Title: CHLRE_18g749947v5 (EFHB C-terminal EF-hand domain-containing protein) in Chlamydomonas reinhardtii

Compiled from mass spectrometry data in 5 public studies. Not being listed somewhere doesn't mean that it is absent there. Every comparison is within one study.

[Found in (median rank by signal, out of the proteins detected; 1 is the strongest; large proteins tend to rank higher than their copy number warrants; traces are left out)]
- cultured cells [no. 3000 of 6200 (4 studies, 2000 to 4600)]

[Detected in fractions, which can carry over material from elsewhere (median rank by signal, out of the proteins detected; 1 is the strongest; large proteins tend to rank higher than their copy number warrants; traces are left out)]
- cultured cells, cilia [no. 45 of 820 (1 study)]

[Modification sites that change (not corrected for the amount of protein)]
- T32 phosphorylation (CHLRE_18g749947v5): PetD ΔN vs wild type, in Chlamydomonas reinhardtii cells: 1.7-fold lower (n=4)